Title: Pclaf (PCNA-associated factor), Mus musculus [Q9CQX4]

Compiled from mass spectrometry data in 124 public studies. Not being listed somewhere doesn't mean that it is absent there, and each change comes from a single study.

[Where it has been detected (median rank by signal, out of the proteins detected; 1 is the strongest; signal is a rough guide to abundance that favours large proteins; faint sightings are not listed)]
  head  rank 870 of 5800 (1 study)
  embryo  rank 1100 of 5700 (1 study)
  spinal cord stem cell cultures  rank 1600 of 7700 (1 study)
  pancreatic cancer organoids  rank 1500 of 5100 (1 study)
  thymus  rank 1900 of 7900 (2 studies, 1700 to 2100)
  MEF cells  rank 1600 of 5100 (1 study)
  fibroblasts  rank 1600 of 4800 (1 study)
  J774A.1 cells  rank 1800 of 5900 (1 study)
  lung tumor  rank 1600 of 4400 (1 study)
  bone marrow pro/pre-B cells  rank 1600 of 4200 (1 study)
  T cells  rank 2000 of 6800 (2 studies, 1900 to 2200)
  bone marrow inflammatory monocytes  rank 2100 of 6700 (1 study)
  somites  rank 2200 of 7500 (1 study)
  leukemia stem cells  rank 2000 of 6100 (2 studies, 1400 to 2600)
  naive CD4+ T cells  rank 1500 of 3100 (1 study)
  CD4+ T cells  rank 2200 of 6600 (4 studies, 1500 to 3300)
  posterior presomitic mesoderm  rank 2300 of 7400 (1 study)
  small cell lung cancer cells  rank 2100 of 5700 (1 study)
  CD8+ T cells  rank 2200 of 6700 (10 studies, middle half 2000 to 3300)
  anterior presomitic mesoderm  rank 2400 of 7500 (1 study)
  blood progenitor cells  rank 2600 of 8300 (1 study)
  kidney medullary cells  rank 1900 of 4200 (1 study)
  hematopoietic progenitor cells  rank 2500 of 6600 (1 study)
  mIMCD-3 cells  rank 2300 of 5100 (2 studies, 2200 to 2400)
  γδT17 cells  rank 2600 of 6100 (1 study)
  MutuDC cells  rank 2700 of 6400 (1 study)
  pre-B cells  rank 1800 of 3100 (1 study)
  induced regulatory T cells  rank 2100 of 3800 (1 study)
  bone marrow-derived macrophages  rank 2900 of 7100 (2 studies, 2400 to 3400)
  Hoxb8 progenitor cells  rank 2400 of 4800 (1 study)
  Th2 cells  rank 3000 of 7200 (2 studies, 2600 to 3400)
  E0771 cells  rank 2800 of 6000 (1 study)
  embryonic fibroblasts  rank 3000 of 6500 (10 studies, middle half 2300 to 4400)
  femur  rank 3000 of 6200 (1 study)
  BV-2 cells  rank 3000 of 6200 (3 studies, 2100 to 3700)
  neuroblastoma tumor  rank 3400 of 8200 (2 studies, 3300 to 3500)
  lineage-negative bone marrow cells  rank 2400 of 4000 (1 study)
  Ba/F3 cells  rank 2900 of 5700 (1 study)
  pelvis  rank 3000 of 6100 (1 study)
  CLU177 cells  rank 2500 of 4100 (1 study)
  embryonic stem cells  rank 2900 of 5300 (6 studies, 1700 to 4000)
  colon epithelial cells  rank 2800 of 4700 (1 study)
  bone marrow monocytes  rank 2600 of 4100 (1 study)
  cytotoxic T cells  rank 3300 of 6600 (5 studies, 2100 to 4400)
  spleen  rank 3600 of 7500 (3 studies, 3100 to 3900)
  BMA3.1A7 cells  rank 3100 of 5500 (1 study)
  forearm bone  rank 3400 of 6400 (1 study)
  B16-F10 cells  rank 3800 of 7400 (1 study)
  ML-1 cells  rank 3700 of 7100 (1 study)
  activated CD4+ T cells  rank 3100 of 4800 (1 study)
  lung adenocarcinoma cells  rank 3400 of 5500 (1 study)
  AML cells  rank 3500 of 5600 (1 study)
  lymph node T cells  rank 3900 of 7000 (1 study)
  spinal cord neural stem cells  rank 3400 of 5400 (1 study)
  activated splenocytes  rank 3400 of 5000 (1 study)
  NIH-3T3 cells  rank 4000 of 6800 (3 studies, 1900 to 4100)
  neocortex  rank 3500 of 5100 (1 study)
  gastruloids  rank 3600 of 5500 (1 study)
  MH22a cells  rank 4000 of 6300 (1 study)
  mast cells  rank 4100 of 6600 (1 study)
  IMG microglial cells  rank 4700 of 8300 (1 study)
  muscle stem cells  rank 4400 of 6900 (1 study)
  RAW264.7 cells  rank 4200 of 6200 (1 study)

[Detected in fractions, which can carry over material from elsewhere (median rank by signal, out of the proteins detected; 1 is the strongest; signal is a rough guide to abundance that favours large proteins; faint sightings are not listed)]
  RAW264.7 cells, phagosomes  rank 140 of 2800 (1 study)

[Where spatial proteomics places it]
  nuclear chromatin  E14TG2a cells
  chromatin  E14TG2a cells

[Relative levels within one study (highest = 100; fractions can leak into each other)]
  fractions of neural stem cells: nucleus 100, whole 39, cytosol 19

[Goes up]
  primary B cells from mouse lymph nodes, activated in culture | LPS + IL-4 stimulation vs naive | quantified only in LPS + IL-4 (n=3)
  primary B cells from mouse lymph nodes | activated vs naive | quantified only in Activated control (n=3)
  CD19+ B cells sorted from lymph nodes of adult C57BL/6 mice | LPS and IL-4 (24 h) vs naive | quantified only in LPS + IL-4 (n=3)
  B cells purified from lymph nodes of adult C57BL/6 mice | anti-CD40 (40 h) vs naive | quantified only in CD40 (n=3)
  B cells purified from lymph nodes of adult C57BL/6 mice | anti-CD40 + IL-4 (40 h) vs naive | quantified only in CD40 + IL-4 (n=3)
  B cells purified from lymph nodes of adult C57BL/6 mice | anti-IgM (40 h) vs naive | quantified only in IgM (n=3)
  B cells purified from lymph nodes of adult C57BL/6 mice | anti-IgM + anti-CD40 (40 h) vs naive | quantified only in IgM + CD40 (n=3); this study has 2 more such comparisons
  activated OT-1 CD8 T cells expanded in culture from mouse lymph nodes, fixed and sorted by cell cycle phase | late G1 (high phospho-Rb) vs G0/early G1 (low phospho-Rb) | 5.4x (n=3)
  activated OT-1 CD8 T cells expanded in culture from mouse lymph nodes, fixed and sorted by cell cycle phase | S phase vs late G1 phase | 1.9x (n=3)
  mouse embryonic stem cells (E14TG2a) differentiated towards epiblast-like cells | 48 h of epiblast-like cell induction vs untreated | 2.2x (n=4)
  mouse embryonic stem cells (E14TG2a) differentiated towards epiblast-like cells | 72 h of epiblast-like cell induction vs untreated | 1.8x (n=4)
  mouse E14Tg2a embryonic stem cells | serum/LIF steady state vs 2iL ground state | 2.8x (n=3)
  mouse E14Tg2a embryonic stem cells | epiblast-like stem cells (72 h) vs 2iL ground state | 2x (n=3)
  mouse E14Tg2a embryonic stem cells | 2iL to serum/LIF for 7 days vs 2iL | 1.5x (n=3)
  mouse embryonic stem cell-derived gastruloids | 48 h vs 0 h | 3.2x (n=3)
  mouse embryonic stem cell-derived gastruloids | 72 h vs 0 h | 3.6x (n=3)
  mouse embryonic stem cell-derived gastruloids | 96 h vs 0 h | 1.8x (n=3)
  mouse embryonic stem cell-derived gastruloids | 120 h vs 0 h | 1.9x (n=3)
  mouse H2.35 liver epithelial cells | remdesivir plus ivermectin vs 6 µM ivermectin alone, both infected | 8x (n=3)
  immortalized adult-derived mouse microglial (IMG) cells | Kdm5b knockout pool vs wild type | 1.7x (n=3)
  mouse MBEC4 brain microvascular endothelial cells | GCN2iB vs DMSO, in normal arginine medium | 1.7x (n=3)
  mouse NIH3T3 fibroblasts, fixed and sorted by cell cycle phase | S phase vs G1 phase | 3.7x (n=4)

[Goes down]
  splenic B cells from Cd23-cre mice activated for 24 h on CD40L-expressing feeder cells with IL-4 | Eif4a1 knockout vs wild type | 13x (n=3)
  splenic follicular B cells from mice, sorted and activated in culture with anti-IgM and IL-4 for 24 h | Myc knockout vs control | 5.5x (n=3)
  primary B cells from mouse lymph nodes, activated in culture | rapamycin vs no rapamycin, both with anti-IgM + anti-CD40 + IL-4 | 7.3x (n=3)
  splenic CD23+ B cells from mice, purified and stimulated in vitro | TLR9 ligand added vs none, in wild-type B cells stimulated with anti-IgM and anti-CD40 | 3.9x (n=4)
  splenic CD23+ B cells from mice, purified and stimulated in vitro | TLR9 ligand added vs none, in Rock1 knockout B cells stimulated with anti-IgM and anti-CD40 | 3.4x (n=4)
  subcellular fractions of mouse Ba/F3 cells expressing FLT3-ITD in the juxtamembrane domain | midostaurin (100 nM, 24 h) vs untreated | 6.3x (n=3)
  tibial bone marrow of adult male C57BL/6JCrl mice | adenine-induced chronic kidney disease vs control diet, both vehicle-treated | 1.8x (n=5)
  membrane fraction of bone marrow cells from INR leukemic mice co-cultured with bone marrow endothelial cells | Compound 27 Elovl1 inhibitor (7 days) vs vehicle | 2.7x (n=3)
  cultured Kras-driven mouse cancer cells (PMXS vector control line) | 24 h starvation vs untreated | 1.8x (n=3)
  primary CD4+ T cells from mice transduced with an empty vector | CD3/CD28 activation for 24 h vs non-stimulated, empty vector | 1.9x (n=4)
  primary CD4+ T cells from mice transduced with an empty vector | CD3/CD28 activation for 48 h vs non-stimulated, empty vector | 2.1x (n=4)
  CD8+ T cells from wild-type mice | Foxk1 knockout vs wild type, CD3/CD28 stimulation for 24 h | 1.6x (n=4)
  cultured mouse cells with wild-type ZNG1 | Beng50 vs untreated, wild-type cells | 1.9x (n=4)
  in vitro activated cytotoxic T lymphocytes from mouse, maintained in IL-2 | Usp30 knockout vs wild type, IL-2 maintained | 1.6x (n=4)
  in vitro activated cytotoxic T lymphocytes from mouse, maintained in IL-2 | cycloheximide vs none, during 4.5 h anti-CD3 restimulation, wild type | 5x (n=4)
  in vitro activated cytotoxic T lymphocytes from mouse, maintained in IL-2 | cycloheximide vs none, during 4.5 h anti-CD3 restimulation, Usp30 knockout | 8.8x (n=4)
  mouse embryonic fibroblasts and early iPSC colonies during reprogramming with Yamanaka factors | CYLD-deficient vs wild-type, day 3 of reprogramming | 1.6x (n=3)
  mouse embryonic fibroblasts and early iPSC colonies during reprogramming with Yamanaka factors | day 3 vs day 0 of reprogramming, wild-type | 2.5x (n=3)
  mouse embryonic fibroblasts and early iPSC colonies during reprogramming with Yamanaka factors | day 3 vs day 0 of reprogramming, CYLD-deficient | 3.1x (n=3)
  mouse embryonic fibroblasts with wild-type eIF2α (S/S) | 200 nM halofuginone (5 h) vs untreated, in eIF2α S/S cells | 3.3x (n=2)
  mouse embryonic fibroblasts with non-phosphorylatable eIF2α (S51A, A/A) | 200 nM halofuginone (5 h) vs untreated, in eIF2α A/A cells | 3.2x (n=2)
  TRF2ts Trf2-/-;p53-/- mouse embryonic fibroblasts | LB100 vs control shRNA without drug, both after 3 h telomere uncapping at 37 °C | 1.5x (n=3)
  immortalized mouse embryonic fibroblasts | Lonp1 siRNA knockdown vs non-targeting siRNA, both in Clpp knockout cells | 1.5x (n=3)
  chromatin purified by SPACE from 46C mouse embryonic stem cells | 2i + LIF medium vs serum + LIF medium | 1.5x (n=2)
  mouse EPP2 pancreatic cancer cells with doxycycline-induced Cas9 | Ctu1 knockout vs control, both with 50 nM rapamycin | 2.1x (n=5)
  mouse EPP2 pancreatic cancer cells with doxycycline-induced Cas9 | Elp3 knockout vs control, both with 50 nM rapamycin | 2.4x (n=5)
  mouse EPP2 pancreatic cancer cells with doxycycline-induced Cas9 | 50 nM rapamycin (40 h) vs DMSO in Ctu1 knockout cells | 1.9x (n=5)
  mouse EPP2 pancreatic cancer cells with doxycycline-induced Cas9 | 50 nM rapamycin (40 h) vs DMSO in Elp3 knockout cells | 2.1x (n=5)
  neutrophils differentiated from mouse Hoxb8 cells for 4 days vs mouse Hoxb8 cell-derived progenitors, before differentiation | day 4 neutrophils vs day 0 progenitors, control cells | quantified only in d0 control (n=3)
  immortalized bone-marrow-derived macrophages from mice | transfected Kdo2-lipid A (1 ng/mL, 24 h) vs untreated | 3.6x (n=3)
  immortalized bone-marrow-derived macrophages from mice | Pam3CSK4 priming then transfected Kdo2-lipid A vs untreated | 3.6x (n=3)
  mini-gut organoids grown from mouse Lgr5+ intestinal stem cells in Matrigel | differentiated enterocyte-like state (Wnt inhibition with IWP-2) vs crypt-like state (Wnt stimulation with CHIR99021) | 5x (n=3)
  mini-gut organoids grown in Matrigel from mouse Lgr5+ intestinal stem cells | differentiated (Wnt inhibition, IWP-2) vs crypt-like (Wnt stimulation, CHIR99021) | 5.1x (n=3)
  J774.2 mouse macrophage cells | Mycobacterium tuberculosis infection (MOI 5, 24 h) vs uninfected | 4.4x (n=3)
  mouse kidney medullary (KM) cells | ethanol vs untreated, in wild-type cells | 3.2x (n=3)
  mouse kidney medullary (KM) cells | ethanol vs untreated, in Bbs4 knockout cells | 4.2x (n=3)
  Slc33a1 knockout KPK mouse lung cancer cells | Slc33a1 knockout with empty vector vs Slc33a1 cDNA add-back | 1.4x (n=3)
  macrophages differentiated in culture from mouse Hoxb8 progenitors with M-CSF | LPS (100 ng/ml, 24 h) vs untrained | quantified only in untrained (n=4)
  macrophages differentiated in culture from mouse Hoxb8 progenitors with M-CSF | poly(I:C) (10 µg/ml, 24 h) vs untrained | quantified only in untrained (n=4)
  cultured primary mouse mast cells | IgE and IL-4 vs untreated | 1.8x (n=4)
  cultured primary mouse mast cells | IgE, IL-4 and IL-33 vs untreated | 2.2x (n=4)
  mouse embryonic fibroblast (MEF) cells | osmotic stress (sucrose 450 mosm/L, 24 h) vs control medium, both mock transfected | 1.6x (n=5)
  mouse embryonic fibroblast (MEF) cells | osmotic stress (sucrose 450 mosm/L, 24 h) vs control medium, both Bpgm knockdown | 1.6x (n=5)
  MutuDC dendritic cell line from mouse | CpG vs mock | 4.2x (n=3)
  neocortex lysate of CD-1 mice | E15.5 vs E14 | 1.7x (n=3)
  NIH3T3 mouse fibroblast stable clones expressing human Erk1 | day 3 vs day 1 after plating, Erk1 R84S | 2.7x (n=3)
  phagosomes isolated from RAW264.7 mouse macrophages | IFN-γ activation vs resting | 2.8x (n=3)
  RAW264.7-Dox-Cas9 mouse macrophage cells with Cas9 induced by doxycycline | LPS vs untreated, in ROSA control knockout cells | 1.7x (n=3)
  in vitro cultured undifferentiated spermatogonia from mouse testis | retinoic acid (36 h) vs untreated | 2x (n=3)
  spleen of C57BL/6J mice | 4 weeks vs 1 week of age | 2.7x (n=10)
  spleen of C57BL/6J mice | 8 weeks vs 4 weeks of age | 2.5x (n=10)
  splenic B cells from adult C57BL/6J mice | fluvastatin pre-treatment vs none, both LPS + IL-4 in normal medium | 1.6x (n=4)
  in vitro-expanded IL-17-producing γδ T cells from mouse lymph nodes | IL-1β and IL-23 (psoriatic) vs IL-7 alone (homeostatic) | 2.2x (n=12)

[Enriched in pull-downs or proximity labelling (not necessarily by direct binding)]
  streptavidin pull-downs of EdU-labelled DNA-bound proteins from murine polyomavirus-infected C57 mouse embryonic fibroblasts | EdU pulse vs DMSO control, harvested immediately | 24x (n=5)
  anti-FLAG pull-downs from nuclear lysates of mouse embryonic stem cells | Smarca5-FLAG pull-down vs untagged wild-type control pull-down | 2.3x (n=3)

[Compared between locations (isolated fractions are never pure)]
  Mus musculus bone marrow monocytes | CD11b-high vs CD11b-low precursors, both from control mice | 2.8x lower (n=4)
  mouse neural stem cells | nucleus vs whole cell input | 2.6x higher (n=4)
  mouse neural stem cells | nucleus vs cytosol | 5x higher (n=4)
  Mus musculus | pDC vs cDC2 | 6.3x lower (n=4)